Saccharomyces cerevisiae GSY2 Glycogen [starch] synthase isoform 2 [P27472]

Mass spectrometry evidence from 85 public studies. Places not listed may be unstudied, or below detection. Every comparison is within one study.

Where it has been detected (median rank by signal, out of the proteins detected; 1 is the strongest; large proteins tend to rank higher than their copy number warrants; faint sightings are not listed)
- colonies — #420 of 2500 (1 study)
- meiotic cells — #480 of 2600 (1 study)
- cultured cells — #850 of 3000 (73 studies, middle half 530 to 1300)

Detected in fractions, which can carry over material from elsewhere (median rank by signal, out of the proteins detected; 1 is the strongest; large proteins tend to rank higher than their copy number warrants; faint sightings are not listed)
- cultured cells, soluble fraction — #680 of 2700 (1 study)
- cultured cells, mitochondria — #780 of 2800 (1 study)

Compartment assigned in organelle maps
- cytosol — yeast cells

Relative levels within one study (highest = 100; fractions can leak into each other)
- fractions of cultured cells: whole 100, crude membranes 47, carbonate-washed membranes 43, ER membranes, Rtn1 immunoisolation 23
- fractions of cultured cells: 100 kDa filter retentate 100

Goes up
- wild-type Saccharomyces cerevisiae cells grown in SCD medium; tunicamycin (4 h) vs untreated: 6.3x (n=4)
- wild-type Saccharomyces cerevisiae cells grown in SCD medium; tunicamycin (2 h) vs untreated: 1.6x (n=4)
- wild-type Saccharomyces cerevisiae cells grown in SCD medium; rpn4 deletion vs wild type, both untreated: 3.1x (n=4)
- wild-type Saccharomyces cerevisiae cells grown in SCD medium; tunicamycin (4 h) vs untreated, in rpn4 deletion cells: 2.8x (n=4)
- Saccharomyces cerevisiae cultures (total lysate); 42 °C for 30 min vs 25 °C: 2x (n=3)
- soluble fraction of Saccharomyces cerevisiae cultures; 37 °C for 30 min vs 25 °C: 2.3x (n=6)
- soluble fraction of Saccharomyces cerevisiae cultures; 42 °C for 30 min vs 25 °C: 1.5x (n=6)
- soluble fraction of Saccharomyces cerevisiae cultures; 37 °C for 30 min then recovery at 25 °C vs 25 °C: 3.5x (n=3)
- soluble fraction of Saccharomyces cerevisiae cultures; 42 °C for 30 min then recovery at 25 °C vs 25 °C: 1.8x (n=3)
- Saccharomyces cerevisiae cells in culture, treated with bortezomib; heat stress 37 °C for 30 min vs 25 °C, both with bortezomib: 2.2x (n=3)
- Saccharomyces cerevisiae cells grown in synthetic complete glucose medium; ups1Δ vs wild type: 1.6x (n=4)
- Saccharomyces cerevisiae cells; 42 °C for 60 min vs 25 °C, wild type: 2.1x (n=3)
- Saccharomyces cerevisiae cells; 37 °C for 60 min vs 25 °C, wild type: 6.5x (n=3)
- Saccharomyces cerevisiae BY4741 cells grown in YPD; 41°C for 4 h vs 25°C, in wild-type: 5.3x (n=3)
- formaldehyde cross-linked total lysate (low-speed clarified) of Saccharomyces cerevisiae cells expressing Myc-tagged Tpk3; heat stress (39 C) vs unstressed: 2.2x (n=3)
- high-speed sedimentation fractions of cross-linked lysate of Saccharomyces cerevisiae cells expressing Myc-tagged Tpk3; heat stress (39 C) vs unstressed, supernatant fraction: 1.7x (n=3)
- Saccharomyces cerevisiae BY4741 cells; 2 h glycerol at 37°C vs glucose, wild type: 3.6x (n=4)
- whole-cell homogenate of Saccharomyces cerevisiae (strain SSY122) cells grown in SCD medium; 2 ug/ml tunicamycin (3 h) vs untreated: 1.7x (n=3)
- Saccharomyces cerevisiae cells; ethanol vs glucose as carbon source, wild type: 4.3x (n=4)
- haploid Saccharomyces cerevisiae cells grown in SCD medium; prior heat shock vs no heat shock, 1 h glucose starvation with antimycin A: 1.6x (n=4)
- mitochondria isolated from Saccharomyces cerevisiae YPH499 cells; 37 °C vs 23 °C in wild type: 2.9x (n=4)

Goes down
- Saccharomyces cerevisiae P1 strain colonies grown 4 days on GMA medium; whi2 deletion vs wild type: 1.5x (n=3)
- Saccharomyces cerevisiae P1 strain colonies grown 4 days on GMA medium; psr1 psr2 double deletion vs wild type: 1.8x (n=3)
- Saccharomyces cerevisiae chemostat cultures at dilution rate 0.2 per hour; nitrogen limitation (C/N 50) vs carbon limitation: 1.3x (n=2)
- Saccharomyces cerevisiae cells; Hsf1 depletion with Msn2/Msn4 deletion vs wild type, at 25 °C: 19x (n=3)
- Saccharomyces cerevisiae cells; Hsf1 depletion with Msn2/Msn4 deletion vs wild type, at 37 °C for 60 min: 39x (n=2)
- Saccharomyces cerevisiae cells; Hsf1 depletion with Msn2/Msn4 deletion vs wild type, at 42 °C for 60 min: quantified only in WT soluble 42C (n=3)
- Saccharomyces cerevisiae anchor-away strain cells; Hsf1 depletion with Msn2/Msn4 deletion vs control strain, at 37 °C for 30 min: 120x (n=3)
- Saccharomyces cerevisiae anchor-away strain cells; Hsf1 depletion with Msn2/Msn4 deletion vs control strain, at 42 °C for 30 min: 47x (n=3)
- Saccharomyces cerevisiae cells; 2 h recovery vs YPE growth, wild type: 2x (n=3)

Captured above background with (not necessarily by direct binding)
- cobalt-affinity pull-downs from UV-irradiated Saccharomyces cerevisiae W303 cells; His-Hsc82 pull-down vs untagged strain pull-down: 3.4x (n=3)
- anti-GFP pull-downs from phosphate-starved Saccharomyces cerevisiae cells; GFP-Atg11 pull-down vs GFP alone: 2.5x (n=4)
- pull-downs from Saccharomyces cerevisiae cell lysates; microcystin-LR beads (rapamycin-treated cells) vs empty beads: 3.9x (n=3)
- pull-downs from Saccharomyces cerevisiae cell lysates; microcystin-LR beads (exponentially growing cells) vs empty beads: 2.8x (n=3)

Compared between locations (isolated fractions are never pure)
- Saccharomyces cerevisiae cells expressing Elo3 bait grown in SCD complete medium; Elo3-isolated ER membranes vs whole cell lysate: 2.8x lower (n=3)
- Saccharomyces cerevisiae cells expressing Rtn1 bait grown in SCD complete medium; Rtn1-isolated ER membranes vs whole cell lysate: 2.1x lower (n=3)

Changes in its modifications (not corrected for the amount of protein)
- S467 phosphorylation (P27472): Saccharomyces cerevisiae cells grown in synthetic dextrose complete medium; rapamycin for 1 h vs untreated, in npr1 deletion cells: 1.5x higher (n=3)
- S467 phosphorylation (P27472): Saccharomyces cerevisiae cells grown in SD medium; 8 days of starvation vs exponential growth, both untreated: 27x higher (n=3)
- S467 phosphorylation (P27472): Saccharomyces cerevisiae cells grown in SD medium; heat shock vs exponential growth, both untreated: 2.3x higher (n=3)
- S467 phosphorylation (P27472): Saccharomyces cerevisiae BY4741 cells; starvation vs exponential growth: 8.7x higher (n=2)
- S651 phosphorylation (P27472): Saccharomyces cerevisiae cells grown in SD medium; 8 days of starvation vs exponential growth, both untreated: 66x higher (n=3)
- S651 phosphorylation (P27472): Saccharomyces cerevisiae cells grown in SD medium; heat shock vs exponential growth, both untreated: 3.5x higher (n=3)
- S651 phosphorylation (P27472): Saccharomyces cerevisiae BY4741 cells; starvation vs exponential growth: 75x higher (n=2)
- S655 phosphorylation (P27472): Saccharomyces cerevisiae cells grown in synthetic dextrose complete medium; rim15 deletion vs wild type, both treated with rapamycin for 1 h: 3.7x lower (n=3)
- S655 phosphorylation (P27472): Saccharomyces cerevisiae cells grown in synthetic dextrose complete medium; rapamycin for 1 h vs untreated, in npr1 deletion cells: 2.1x higher (n=3)
- S655 phosphorylation (P27472): Saccharomyces cerevisiae cells grown in SD medium; PKA inhibitor vs untreated, in exponential growth: 2.4x higher (n=3)
- S655 phosphorylation (P27472): Saccharomyces cerevisiae cells grown in SD medium; heat shock vs exponential growth, both untreated: 2.6x higher (n=3)
- S655 phosphorylation (P27472): Saccharomyces cerevisiae BY4741 cells; starvation vs exponential growth: 3.6x higher (n=2)